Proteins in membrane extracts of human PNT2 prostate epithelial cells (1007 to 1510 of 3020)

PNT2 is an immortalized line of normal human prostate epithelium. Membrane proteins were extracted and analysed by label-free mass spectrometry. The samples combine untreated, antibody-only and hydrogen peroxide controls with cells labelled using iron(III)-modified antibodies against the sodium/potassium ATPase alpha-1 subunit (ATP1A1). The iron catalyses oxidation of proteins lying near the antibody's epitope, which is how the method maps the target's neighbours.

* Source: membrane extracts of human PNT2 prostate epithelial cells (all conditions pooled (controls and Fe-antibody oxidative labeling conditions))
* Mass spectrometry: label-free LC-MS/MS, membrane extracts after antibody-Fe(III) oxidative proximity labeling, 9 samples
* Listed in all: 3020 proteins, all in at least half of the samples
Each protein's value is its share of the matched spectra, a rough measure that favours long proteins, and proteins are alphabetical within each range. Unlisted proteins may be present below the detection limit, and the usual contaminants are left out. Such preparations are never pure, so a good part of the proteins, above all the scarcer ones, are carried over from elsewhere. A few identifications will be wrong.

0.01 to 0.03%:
symbol,protein
ABCB7,"Iron-sulfur clusters transporter ABCB7, mitochondrial"
ABCB8,Mitochondrial potassium channel ATP-binding subunit
ACACA,Acetyl-CoA carboxylase 1
ACAD9,"Complex I assembly factor ACAD9, mitochondrial"
ACBD5,Acyl-CoA-binding domain-containing protein 5
ACOX1,Peroxisomal acyl-coenzyme A oxidase 1
ACP2,Lysosomal acid phosphatase
ACSL4,Long-chain-fatty-acid--CoA ligase 4
ACTR1A,Alpha-centractin
ADAM15,Disintegrin and metalloproteinase domain-containing protein 15
ADAM17,Disintegrin and metalloproteinase domain-containing protein 17
ADPGK,ADP-dependent glucokinase
AFDN,Afadin
AHSA1,Activator of 90 kDa heat shock protein ATPase homolog 1
AIG1,Androgen-induced gene 1 protein
AIMP2,Aminoacyl tRNA synthase complex-interacting multifunctional protein 2
ALDH18A1,Delta-1-pyrroline-5-carboxylate synthase
ALG11,"GDP-Man:Man(3)GlcNAc(2)-PP-Dol alpha-1,2-mannosyltransferase"
ALG12,"Dol-P-Man:Man(7)GlcNAc(2)-PP-Dol alpha-1,6-mannosyltransferase"
AMFR,E3 ubiquitin-protein ligase AMFR
ANO6,Anoctamin-6
ANXA11,Annexin A11
AP1M2,AP-1 complex subunit mu-2
AP3D1,AP-3 complex subunit delta-1
API5,Apoptosis inhibitor 5
APOL2,Apolipoprotein L2
APP,Amyloid-beta precursor protein
AQR,RNA helicase aquarius
ARF6,ADP-ribosylation factor 6
ARHGAP29,Rho GTPase-activating protein 29
ARHGEF2,Rho guanine nucleotide exchange factor 2
ARPC1B,Actin-related protein 2/3 complex subunit 1B
ARPC4,Actin-related protein 2/3 complex subunit 4
ATAD3B,ATPase family AAA domain-containing protein 3B
ATG9A,Autophagy-related protein 9A
ATP13A3,Polyamine-transporting ATPase 13A3
ATP5F1D,"ATP synthase F(1) complex subunit delta, mitochondrial"
ATP5MF,"ATP synthase F(0) complex subunit f, mitochondrial"
ATP5MK,"ATP synthase F(0) complex subunit k, mitochondrial"
ATP5PO,"ATP synthase peripheral stalk subunit OSCP, mitochondrial"
ATP6V0A2,V-type proton ATPase 116 kDa subunit a 2
ATR,Serine/threonine-protein kinase ATR
B2M,Beta-2-microglobulin
BAIAP2,BAR/IMD domain-containing adapter protein 2
BANF1,Barrier-to-autointegration factor
BAZ1A,Bromodomain adjacent to zinc finger domain protein 1A
BCAM,Basal cell adhesion molecule
BID,BH3-interacting domain death agonist
BRI3BP,BRI3-binding protein
BYSL,Bystin
CADM4,Cell adhesion molecule 4
CANT1,Soluble calcium-activated nucleotidase 1
CAP1,Adenylyl cyclase-associated protein 1
CAPN1,Calpain-1 catalytic subunit
CAPZA1,F-actin-capping protein subunit alpha-1
CARMIL1,F-actin-uncapping protein LRRC16A
CCAR1,Cell division cycle and apoptosis regulator protein 1
CCDC51,Mitochondrial potassium channel
CCNB1,G2/mitotic-specific cyclin-B1
CCNYL1,Cyclin-Y-like protein 1
CD40,Tumor necrosis factor receptor superfamily member 5
CD46,Membrane cofactor protein
CD74,HLA class II histocompatibility antigen gamma chain
CD81,CD81 antigen
CDC27,Cell division cycle protein 27 homolog
CDC42BPB,Serine/threonine-protein kinase MRCK beta
CDIPT,CDP-diacylglycerol--inositol 3-phosphatidyltransferase
CDK1,Cyclin-dependent kinase 1
CELF1,CUGBP Elav-like family member 1
CEPT1,Choline/ethanolaminephosphotransferase 1
CFL1,Cofilin-1
CHCHD3,MICOS complex subunit MIC19
CHERP,Calcium homeostasis endoplasmic reticulum protein
CHMP6,Charged multivesicular body protein 6
CHTOP,Chromatin target of PRMT1 protein
CISD2,CDGSH iron-sulfur domain-containing protein 2
CIT,Citron Rho-interacting kinase
CLASP2,CLIP-associating protein 2
CLCN7,H(+)/Cl(-) exchange transporter 7
CLINT1,Clathrin interactor 1
CNIH4,Protein cornichon homolog 4
CNNM3,Metal transporter CNNM3
CNNM4,Metal transporter CNNM4
COLGALT1,Procollagen galactosyltransferase 1
COPE,Coatomer subunit epsilon
CORO1B,Coronin-1B
COX15,Heme A synthase COX15
COX6B1,Cytochrome c oxidase subunit 6B1
COX7C,"Cytochrome c oxidase subunit 7C, mitochondrial"
CPSF1,Cleavage and polyadenylation specificity factor subunit 1
CSNK1A1/CSNK1A1L,Casein kinase I isoform alpha
CSNK1D,Casein kinase I isoform delta
CSTF3,Cleavage stimulation factor subunit 3
CYB5R1,NADH-cytochrome b5 reductase 1
CYBA,Cytochrome b-245 light chain
CYP1B1,Cytochrome P450 1B1
CYP20A1,Cytochrome P450 20A1
DAG1,Dystroglycan 1
DCAF13,DDB1- and CUL4-associated factor 13
DCTN1,Dynactin subunit 1
DDX10,Probable ATP-dependent RNA helicase DDX10
DDX20,Probable ATP-dependent RNA helicase DDX20
DDX24,ATP-dependent RNA helicase DDX24
DDX52,Probable ATP-dependent RNA helicase DDX52
DDX55,ATP-dependent RNA helicase DDX55
DEGS1,Sphingolipid delta(4)-desaturase DES1
DEK,Protein DEK
DHODH,"Dihydroorotate dehydrogenase (quinone), mitochondrial"
DHRS13,Dehydrogenase/reductase SDR family member 13
DHRS3,Short-chain dehydrogenase/reductase 3
DHX36,ATP-dependent DNA/RNA helicase DHX36
DIAPH3,Protein diaphanous homolog 3
DIMT1,Dimethyladenosine transferase
DKC1,H/ACA ribonucleoprotein complex subunit DKC1
DLST,"Dihydrolipoyllysine-residue succinyltransferase component of 2-oxoglutarate dehydrogenase complex, mitochondrial"
DNAAF5,Dynein axonemal assembly factor 5
DNAJA1,DnaJ homolog subfamily A member 1
DNAJB11,DnaJ homolog subfamily B member 11
DNAJB6,DnaJ homolog subfamily B member 6
DNAJC16,DnaJ homolog subfamily C member 16
DNMT1,DNA (cytosine-5)-methyltransferase 1
DOCK5,Dedicator of cytokinesis protein 5
DPAGT1,UDP-N-acetylglucosamine--dolichyl-phosphate N-acetylglucosaminephosphotransferase
DPY19L1,Protein C-mannosyl-transferase DPY19L1
DRG1,Developmentally-regulated GTP-binding protein 1
DSC2,Desmocollin-2
DSE,Dermatan-sulfate epimerase
DST,Dystonin
DYNC1LI2,Cytoplasmic dynein 1 light intermediate chain 2
DYNC2H1,Cytoplasmic dynein 2 heavy chain 1
EBNA1BP2,Probable rRNA-processing protein EBP2
EBPL,Emopamil-binding protein-like
ECH1,"Delta(3,5)-Delta(2,4)-dienoyl-CoA isomerase, mitochondrial"
ECI2,Enoyl-CoA delta isomerase 2
ECT2,Protein ECT2
EEF1D,Elongation factor 1-delta
EHD4,EH domain-containing protein 4
EIF2AK2,"Interferon-induced, double-stranded RNA-activated protein kinase"
EIF2S2,Eukaryotic translation initiation factor 2 subunit 2
EIF3D,Eukaryotic translation initiation factor 3 subunit D
EIF3M,Eukaryotic translation initiation factor 3 subunit M
EIF4E,Eukaryotic translation initiation factor 4E
EIF6,Eukaryotic translation initiation factor 6
ELAVL1,ELAV-like protein 1
EMC2,ER membrane protein complex subunit 2
EMC4,ER membrane protein complex subunit 4
EPB41L2,Band 4.1-like protein 2
EPS8,Epidermal growth factor receptor kinase substrate 8
ERBB2,Receptor tyrosine-protein kinase erbB-2
ERGIC2,Endoplasmic reticulum-Golgi intermediate compartment protein 2
ERH,Enhancer of rudimentary homolog
ERO1A,ERO1-like protein alpha
ERP44,Endoplasmic reticulum resident protein 44
ESRP1,Epithelial splicing regulatory protein 1
EXD2,Exonuclease 3'-5' domain-containing protein 2
EXOC1,Exocyst complex component 1
FADS1,Acyl-CoA (8-3)-desaturase
FAM120A,Constitutive coactivator of PPAR-gamma-like protein 1
FAM162A,Protein FAM162A
FAM20B,Glycosaminoglycan xylosylkinase
FAM210A,Protein FAM210A
FAM234A,Protein FAM234A
FAM98B,Protein FAM98B
FBXL18,F-box/LRR-repeat protein 18
FUBP1,Far upstream element-binding protein 1
GART,Trifunctional purine biosynthetic protein adenosine-3
GBF1,Golgi-specific brefeldin A-resistance guanine nucleotide exchange factor 1
GDAP1,Ganglioside-induced differentiation-associated protein 1
GDPD3,Lysophospholipase D GDPD3
GEMIN4,Gem-associated protein 4
GEMIN5,Gem-associated protein 5
GGCX,Vitamin K-dependent gamma-carboxylase
GMPS,GMP synthase [glutamine-hydrolyzing]
GNL2,Nucleolar GTP-binding protein 2
GNPAT,Dihydroxyacetone phosphate acyltransferase
GPR89A/GPR89B,Golgi pH regulator A
GRAMD2B,GRAM domain-containing protein 2B
GSPT1,Eukaryotic peptide chain release factor GTP-binding subunit ERF3A
GSTK1,Glutathione S-transferase kappa 1
GTF3C1,General transcription factor 3C polypeptide 1
H2AC21,Histone H2A type 2-B
H2BC20P/H2BC19P,Putative histone H2B type 2-C
H3-4,Histone H3.1t
HACL1,2-hydroxyacyl-CoA lyase 1
HCFC1,Host cell factor 1
HDAC1/HDAC2,Histone deacetylase 1
HEATR5B,HEAT repeat-containing protein 5B
HK2,Hexokinase-2
HLA-C,"HLA class I histocompatibility antigen, C alpha chain"
HLA-F,"HLA class I histocompatibility antigen, alpha chain F"
HMGB1,High mobility group protein B1
HNRNPA0,Heterogeneous nuclear ribonucleoprotein A0
HNRNPH2,Heterogeneous nuclear ribonucleoprotein H2
HNRNPUL1,Heterogeneous nuclear ribonucleoprotein U-like protein 1
HSPB1,Heat shock protein beta-1
HUWE1,E3 ubiquitin-protein ligase HUWE1
IARS1,"Isoleucine--tRNA ligase, cytoplasmic"
IDH2,"Isocitrate dehydrogenase [NADP], mitochondrial"
IGF1R,Insulin-like growth factor 1 receptor
IGF2BP3,Insulin-like growth factor 2 mRNA-binding protein 3
ILK,Scaffold protein ILK
ITCH,E3 ubiquitin-protein ligase Itchy homolog
ITGA4,Integrin alpha-4
ITGA5,Integrin alpha-5
ITPRID2,Protein ITPRID2
KIF11,Kinesin-like protein KIF11
KIF20A,Kinesin-like protein KIF20A
KIF4A,Chromosome-associated kinesin KIF4A
KIFC1,Kinesin-like protein KIFC1
KPNA1,Importin subunit alpha-5
KPNA6,Importin subunit alpha-7
KRTCAP2,Dolichyl-diphosphooligosaccharide--protein glycosyltransferase subunit KCP2
LAMP2,Lysosome-associated membrane glycoprotein 2
LARP1,La-related protein 1
LAS1L,Ribosomal biogenesis protein LAS1L
LDHB,L-lactate dehydrogenase B chain
LEMD3,Inner nuclear membrane protein Man1
LMAN2L,VIP36-like protein
LMBR1,Limb region 1 protein homolog
LNPK,Endoplasmic reticulum junction formation protein lunapark
LONP1,"Lon protease homolog, mitochondrial"
LPCAT3,Lysophospholipid acyltransferase 5
LRRC8A,Volume-regulated anion channel subunit LRRC8A
LRRC8D,Volume-regulated anion channel subunit LRRC8D
LSS,Lanosterol synthase
LTN1,E3 ubiquitin-protein ligase listerin
LUC7L2,Putative RNA-binding protein Luc7-like 2
LYPD3,Ly6/PLAUR domain-containing protein 3
MAL2,Protein MAL2
MAP4,Microtubule-associated protein 4
MAP4K4,Mitogen-activated protein kinase kinase kinase kinase 4
MAP7D1,MAP7 domain-containing protein 1
MARCHF5,E3 ubiquitin-protein ligase MARCHF5
MED23,Mediator of RNA polymerase II transcription subunit 23
MED24,Mediator of RNA polymerase II transcription subunit 24
MEST,Mesoderm-specific transcript homolog protein
MET,Hepatocyte growth factor receptor
METAP1,Methionine aminopeptidase 1
MFF,Mitochondrial fission factor
MFN2,Mitofusin-2
MFSD10,Major facilitator superfamily domain-containing protein 10
MGAT1,"Alpha-1,3-mannosyl-glycoprotein 2-beta-N-acetylglucosaminyltransferase"
MGAT2,"Alpha-1,6-mannosyl-glycoprotein 2-beta-N-acetylglucosaminyltransferase"
MGST2,Microsomal glutathione S-transferase 2
MIA2,Melanoma inhibitory activity protein 2
MICAL2,[F-actin]-monooxygenase MICAL2
MICOS13,MICOS complex subunit MIC13
MMS19,MMS19 nucleotide excision repair protein homolog
MRC2,C-type mannose receptor 2
MRPL10,Large ribosomal subunit protein uL10m
MRPL11,Large ribosomal subunit protein uL11m
MRPL17,Large ribosomal subunit protein bL17m
MRPL2,Large ribosomal subunit protein uL2m
MRPL47,Large ribosomal subunit protein uL29m
MRPS30,Large ribosomal subunit protein mL65
MRPS34,Small ribosomal subunit protein mS34
MRPS9,Small ribosomal subunit protein uS9m
MSMO1,Methylsterol monooxygenase 1
MST1R,Macrophage-stimulating protein receptor
MT-ND2,NADH-ubiquinone oxidoreductase chain 2
MT-ND4,NADH-ubiquinone oxidoreductase chain 4
MTA2,Metastasis-associated protein MTA2
MTARC1,Mitochondrial amidoxime-reducing component 1
MYADM,Myeloid-associated differentiation marker
MYL12B,Myosin regulatory light chain 12B
MYL6,Myosin light polypeptide 6
MYO5B,Unconventional myosin-Vb
NAA15,"N-alpha-acetyltransferase 15, NatA auxiliary subunit"
NAPA,Alpha-soluble NSF attachment protein
NBAS,NBAS subunit of NRZ tethering complex
NCAPH,Condensin complex subunit 2
NCBP1,Nuclear cap-binding protein subunit 1
NDUFA13,NADH dehydrogenase [ubiquinone] 1 alpha subcomplex subunit 13
NDUFA8,NADH dehydrogenase [ubiquinone] 1 alpha subcomplex subunit 8
NDUFB10,NADH dehydrogenase [ubiquinone] 1 beta subcomplex subunit 10
NDUFB11,"NADH dehydrogenase [ubiquinone] 1 beta subcomplex subunit 11, mitochondrial"
NDUFB4,NADH dehydrogenase [ubiquinone] 1 beta subcomplex subunit 4
NDUFB5,"NADH dehydrogenase [ubiquinone] 1 beta subcomplex subunit 5, mitochondrial"
NDUFB6,NADH dehydrogenase [ubiquinone] 1 beta subcomplex subunit 6
NDUFB9,NADH dehydrogenase [ubiquinone] 1 beta subcomplex subunit 9
NDUFS2,"NADH dehydrogenase [ubiquinone] iron-sulfur protein 2, mitochondrial"
NHSL3,NHS-like protein 3
NIBAN2,Protein Niban 2
NIFK,MKI67 FHA domain-interacting nucleolar phosphoprotein
NKRF,NF-kappa-B-repressing factor
NOC3L,Nucleolar complex protein 3 homolog
NOL11,Nucleolar protein 11
NOP53,Ribosome biogenesis protein NOP53
NPLOC4,Nuclear protein localization protein 4 homolog
NUDT21,Cleavage and polyadenylation specificity factor subunit 5
NUP85,Nuclear pore complex protein Nup85
NXF1,Nuclear RNA export factor 1
OAS3,2'-5'-oligoadenylate synthase 3
OASL,2'-5'-oligoadenylate synthase-like protein
OSBPL8,Oxysterol-binding protein-related protein 8
OST4,Dolichyl-diphosphooligosaccharide--protein glycosyltransferase subunit 4
PABPC4,Polyadenylate-binding protein 4
PARP14,Protein mono-ADP-ribosyltransferase PARP14
PDHB,"Pyruvate dehydrogenase E1 component subunit beta, mitochondrial"
PELP1,"Proline-, glutamic acid- and leucine-rich protein 1"
PEX11B,Peroxisomal membrane protein 11B
PEX16,Peroxisomal membrane protein PEX16
PFKL,"ATP-dependent 6-phosphofructokinase, liver type"
PGK1,Phosphoglycerate kinase 1
PHIP,PH-interacting protein
PIGO,"GPI ethanolamine phosphate transferase 3, catalytic subunit"
PIGQ,Phosphatidylinositol N-acetylglucosaminyltransferase subunit Q
PIK3C2A,Phosphatidylinositol 4-phosphate 3-kinase C2 domain-containing subunit alpha
PKN2,Serine/threonine-protein kinase N2
PLD2,Phospholipase D2
PLD3,5'-3' exonuclease PLD3
PLK1,Serine/threonine-protein kinase PLK1
PLP2,Proteolipid protein 2
PLSCR1,Phospholipid scramblase 1
POLDIP3,Polymerase delta-interacting protein 3
POMGNT2,"Protein O-linked-mannose beta-1,4-N-acetylglucosaminyltransferase 2"
PPAN,Suppressor of SWI4 1 homolog
PRDX1,Peroxiredoxin-1
PRKAR2A,cAMP-dependent protein kinase type II-alpha regulatory subunit
PRNP,Major prion protein
PRP4K,Serine/threonine-protein kinase PRP4 homolog
PRPF4,U4/U6 small nuclear ribonucleoprotein Prp4
PRRC2C,Protein PRRC2C
PSEN1,Presenilin-1
PSMA2,Proteasome subunit alpha type-2
PSMA4,Proteasome subunit alpha type-4
PSMA5,Proteasome subunit alpha type-5
PSMA6,Proteasome subunit alpha type-6
PSMA7,Proteasome subunit alpha type-7
PSMB1,Proteasome subunit beta type-1
PSMB2,Proteasome subunit beta type-2
PSMB3,Proteasome subunit beta type-3
PSMB5,Proteasome subunit beta type-5
PSMB6,Proteasome subunit beta type-6
PSMC5,26S proteasome regulatory subunit 8
PSMD11,26S proteasome non-ATPase regulatory subunit 11
PSMD12,26S proteasome non-ATPase regulatory subunit 12
PSMD14,26S proteasome non-ATPase regulatory subunit 14
PSMD6,26S proteasome non-ATPase regulatory subunit 6
PSMD7,26S proteasome non-ATPase regulatory subunit 7
PTBP3,Polypyrimidine tract-binding protein 3
PTDSS2,Phosphatidylserine synthase 2
PTK7,Inactive tyrosine-protein kinase 7
PTPRK,Receptor-type tyrosine-protein phosphatase kappa
PTRH2,"Peptidyl-tRNA hydrolase 2, mitochondrial"
PTTG1IP,Pituitary tumor-transforming gene 1 protein-interacting protein
PUF60,Poly(U)-binding-splicing factor PUF60
PUM1,Pumilio homolog 1
PYCR1,"Pyrroline-5-carboxylate reductase 1, mitochondrial"
RAB21,Ras-related protein Rab-21
RAB22A,Ras-related protein Rab-22A
RAB25,Ras-related protein Rab-25
RAB32,Ras-related protein Rab-32
RAB3D,Ras-related protein Rab-3D
RAB3GAP2,Rab3 GTPase-activating protein non-catalytic subunit
RAB43,Ras-related protein Rab-43
RAB5A,Ras-related protein Rab-5A
RAB5IF,GEL complex subunit OPTI
RABAC1,Prenylated Rab acceptor protein 1
RAD21,Double-strand-break repair protein rad21 homolog
RANGAP1,Ran GTPase-activating protein 1
RAP1B,Ras-related protein Rap-1b
RAP2B,Ras-related protein Rap-2b
RBBP4/RBBP7,Histone-binding protein RBBP4
RCL1,RNA 3'-terminal phosphate cyclase-like protein
RCN1,Reticulocalbin-1
RDH14,Retinol dehydrogenase 14
RFC2,Replication factor C subunit 2
RFC3,Replication factor C subunit 3
RFT1,Man(5)GlcNAc(2)-PP-dolichol translocation protein RFT1
RMDN3,Regulator of microtubule dynamics protein 3
RNH1,Ribonuclease inhibitor
RPA1,Replication protein A 70 kDa DNA-binding subunit
RPL38,Large ribosomal subunit protein eL38
RPL39/RPL39P5,Large ribosomal subunit protein eL39
RPP30,Ribonuclease P protein subunit p30
RPS12,Small ribosomal subunit protein eS12
RPS29,Small ribosomal subunit protein uS14
RUVBL1,RuvB-like 1
S100A10,Protein S100-A10
S100A11,Protein S100-A11
S100A14,Protein S100-A14
SAFB,Scaffold attachment factor B1
SCD5,Stearoyl-CoA desaturase 5
SCFD1,Sec1 family domain-containing protein 1
SCYL2,SCY1-like protein 2
SDAD1,Protein SDA1 homolog
SDHA,"Succinate dehydrogenase [ubiquinone] flavoprotein subunit, mitochondrial"
SEC16A,Protein transport protein Sec16A
SEC24B,Protein transport protein Sec24B
SEC61G,Protein transport protein Sec61 subunit gamma
SEPTIN10,Septin-10
SEPTIN8,Septin-8
SF1,Splicing factor 1
SF3A1,Splicing factor 3A subunit 1
SF3B3,Splicing factor 3B subunit 3
SHMT2,"Serine hydroxymethyltransferase, mitochondrial"
SKIC3,Superkiller complex protein 3
SLC12A4,Solute carrier family 12 member 4
SLC12A9,Solute carrier family 12 member 9
SLC25A15,Mitochondrial ornithine transporter 1
SLC25A32,Solute carrier family 25 member 32
SLC25A4,ADP/ATP translocase 1
SLC26A6,Solute carrier family 26 member 6
SLC27A2,Long-chain fatty acid transport protein 2
SLC27A3,Long-chain fatty acid transport protein 3
SLC30A7,Zinc transporter 7
SLC33A1,Acetyl-coenzyme A transporter 1
SLC35E1,Solute carrier family 35 member E1
SLC35F6,Solute carrier family 35 member F6
SLC38A10,Solute carrier family 38 member 10
SLC4A4,Electrogenic sodium bicarbonate cotransporter 1
SLC52A2,"Solute carrier family 52, riboflavin transporter, member 2"
SLIRP,"SRA stem-loop-interacting RNA-binding protein, mitochondrial"
SMU1,WD40 repeat-containing protein SMU1
SNAP29,Synaptosomal-associated protein 29
SNRPA1,U2 small nuclear ribonucleoprotein A'
SNRPB/SNRPN,Small nuclear ribonucleoprotein-associated proteins B and B'
SNRPD2,Small nuclear ribonucleoprotein Sm D2
SNU13,NHP2-like protein 1
SORT1,Sortilin
SPATS2L,SPATS2-like protein
SPCS1,Signal peptidase complex subunit 1
SPCS3,Signal peptidase complex subunit 3
SPECC1,Cytospin-B
SPRYD7,SPRY domain-containing protein 7
SRP54,Signal recognition particle subunit SRP54
SRPK1,SRSF protein kinase 1
SSR2,Translocon-associated protein subunit beta
ST3GAL1,"CMP-N-acetylneuraminate-beta-galactosamide-alpha-2,3-sialyltransferase 1"
STAG1,Cohesin subunit SA-1
STAT1,Signal transducer and activator of transcription 1-alpha/beta
STAT3,Signal transducer and activator of transcription 3
STEAP3,Metalloreductase STEAP3
STING1,Stimulator of interferon genes protein
STX10,Syntaxin-10
STX16,Syntaxin-16
STX18,Syntaxin-18
STX3,Syntaxin-3
STX8,Syntaxin-8
SVIL,Supervillin
SYPL1,Synaptophysin-like protein 1
TAGLN2,Transgelin-2
TCIRG1,V-type proton ATPase 116 kDa subunit a 3
TEX2,Testis-expressed protein 2
TEX264,Testis-expressed protein 264
TGM2,Protein-glutamine gamma-glutamyltransferase 2
THBS1,Thrombospondin-1
TIMM23,Mitochondrial import inner membrane translocase subunit Tim23
TIMM44,Mitochondrial import inner membrane translocase subunit TIM44
TJP1,Tight junction protein 1
TK1,"Thymidine kinase, cytosolic"
TM9SF1,Transmembrane 9 superfamily member 1
TMEM109,Voltage-gated monoatomic cation channel TMEM109
TMEM201,Transmembrane protein 201
TMEM205,Transmembrane protein 205
TMEM245,Transmembrane protein 245
TMEM258,Dolichyl-diphosphooligosaccharide--protein glycosyltransferase subunit TMEM258
TMEM30A,Cell cycle control protein 50A
TMEM40,Transmembrane protein 40
TMEM70,"Transmembrane protein 70, mitochondrial"
TMEM87A,Transmembrane protein 87A
TOMM5,Mitochondrial import receptor subunit TOM5 homolog
TOMM6,Mitochondrial import receptor subunit TOM6 homolog
TOMM7,Mitochondrial import receptor subunit TOM7 homolog
TPBG,Trophoblast glycoprotein
TPT1,Translationally-controlled tumor protein
TRIO,Triple functional domain protein
TRRAP,Transformation/transcription domain-associated protein
TSPAN6,Tetraspanin-6
TUBB4B,Tubulin beta-4B chain
TUBGCP2,Gamma-tubulin complex component 2
TUBGCP3,Gamma-tubulin complex component 3
UBAC2,Ubiquitin-associated domain-containing protein 2
UBE2G2,Ubiquitin-conjugating enzyme E2 G2
UBE2J1,Ubiquitin-conjugating enzyme E2 J1
UBE3C,Ubiquitin-protein ligase E3C
UHRF1,E3 ubiquitin-protein ligase UHRF1
UQCRB,Cytochrome b-c1 complex subunit 7
UQCRH,"Cytochrome b-c1 complex subunit 6, mitochondrial"
URB2,Unhealthy ribosome biogenesis protein 2 homolog
USP10,Ubiquitin carboxyl-terminal hydrolase 10
USP7,Ubiquitin carboxyl-terminal hydrolase 7
UTP14A,U3 small nucleolar RNA-associated protein 14 homolog A
UTP15,U3 small nucleolar RNA-associated protein 15 homolog
UTP18,U3 small nucleolar RNA-associated protein 18 homolog
UTP4,U3 small nucleolar RNA-associated protein 4 homolog
UTP6,U3 small nucleolar RNA-associated protein 6 homolog
VAMP7,Vesicle-associated membrane protein 7
VAMP8,Vesicle-associated membrane protein 8
VANGL1,Vang-like protein 1
VIRMA,Protein virilizer homolog
VPS45,Vacuolar protein sorting-associated protein 45
VPS51,Vacuolar protein sorting-associated protein 51 homolog
VTI1B,Vesicle transport through interaction with t-SNAREs homolog 1B
WDR33,pre-mRNA 3' end processing protein WDR33
WDR46,WD repeat-containing protein 46
WDR75,WD repeat-containing protein 75
XAB2,Pre-mRNA-splicing factor SYF1
XPO6,Exportin-6
YBX3,Y-box-binding protein 3
YKT6,Synaptobrevin homolog YKT6
YWHAB,14-3-3 protein beta/alpha
ZDHHC5,Palmitoyltransferase ZDHHC5